Title: Pxdn (Peroxidasin) in Rattus norvegicus

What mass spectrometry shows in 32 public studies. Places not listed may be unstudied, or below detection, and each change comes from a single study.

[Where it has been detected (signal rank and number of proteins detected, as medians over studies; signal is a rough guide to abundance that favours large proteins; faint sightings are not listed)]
biotube graft; #160 of 1600 (1 study)
R28 cells; #280 of 4200 (1 study)
primitive heart tube; #670 of 7100 (1 study)
heart primordium; #720 of 7200 (1 study)
lung; #1500 of 7600 (2 studies, 1400 to 1600)
glomerulus; #1500 of 6200 (1 study)
cardiomyocyte-neuron co-culture; #960 of 2500 (1 study)
heart; #1600 of 5500 (4 studies, 980 to 3000)
astrocytes; #1300 of 3700 (1 study)
right ventricle; #1800 of 5300 (1 study)
ovary; #1200 of 2400 (1 study)
left atrium; #2000 of 5600 (1 study)
left ventricle; #2000 of 5400 (1 study)
right atrium; #2000 of 5700 (1 study)
heart left ventricle; #1600 of 3300 (4 studies, 800 to 2300)
kidney; #2500 of 7300 (3 studies, 2200 to 3700)
bone marrow mesenchymal stromal cells; #2500 of 7300 (1 study)
cardiac fibroblasts; #1600 of 2800 (1 study)
cardiomyocytes; #3000 of 5500 (1 study)
skeletal muscle; #2400 of 3400 (1 study)
neurointermediate lobe of pituitary; #3600 of 7400 (2 studies, 3500 to 3700)
Sertoli cells; #3000 of 4400 (1 study)
INS-1E cells; #5300 of 10000 (1 study)

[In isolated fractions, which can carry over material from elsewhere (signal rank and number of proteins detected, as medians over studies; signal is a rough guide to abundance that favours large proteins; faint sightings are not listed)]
L6 myoblasts, membranes; #330 of 6200 (1 study)
neonatal ventricular myocytes, culture medium; #110 of 620 (1 study)
INS-1E cells, nucleus; #2600 of 9300 (1 study)

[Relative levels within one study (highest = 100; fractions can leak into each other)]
lung 100, kidney 57, skeletal muscle 45, testis 7
fractions of INS-1E cells: nucleus 100, membranes 40, whole 27

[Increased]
Tbx18 transduction vs GFP transduction [neonatal rat ventricular myocytes in culture]: 1.6× (n=5)
3D spheroid culture vs 2D monolayer culture [primary cells from DMBA-induced mammary tumours of female Wistar rats, expanded in culture]: 3.8× (n=5)

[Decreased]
angiotumoroid (tumor cells plus microvascular fragments) vs tumor cell spheroid [angiotumoroids of primary rat breast tumor cells co-cultured with adipose-derived microvascular fragments in low-attachment culture vs spheroids of primary rat breast tumor cells grown in low-attachment culture]: 2.4× (n=4)
angiotumoroid (tumor cells plus microvascular fragments) vs microvascular fragment spheroid [angiotumoroids of primary rat breast tumor cells co-cultured with adipose-derived microvascular fragments in low-attachment culture vs spheroids of rat adipose-derived microvascular fragments grown in low-attachment culture]: 3× (n=4)
thapsigargin 200 nM (24 h) vs untreated [rat INS-1E insulinoma cells]: 1.5× (n=2)
1 day of differentiation vs undifferentiated myoblasts [membrane-enriched fraction of rat L6 myoblast cell line differentiated into myotubes]: 1.4× (n=3)
3 days of differentiation vs undifferentiated myoblasts [membrane-enriched fraction of rat L6 myoblast cell line differentiated into myotubes]: 2.3× (n=3)
7-day myotubes vs undifferentiated myoblasts [membrane-enriched fraction of rat L6 myoblast cell line differentiated into myotubes]: 3.1× (n=3)

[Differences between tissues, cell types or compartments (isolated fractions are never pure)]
cardiac fibroblasts vs cardiomyocytes [Rattus norvegicus]: 2.4× higher (n=3)
nucleus vs total lysate [Rattus norvegicus INS-1E cells]: 3.5× higher (n=3)
tubules vs glomeruli, after ex vivo perifusion [Rattus norvegicus]: 17× lower (n=3)
lung vs kidney [Rattus norvegicus]: 1.6× higher (n=4)
testis vs kidney [Rattus norvegicus]: 8.1× lower (n=4)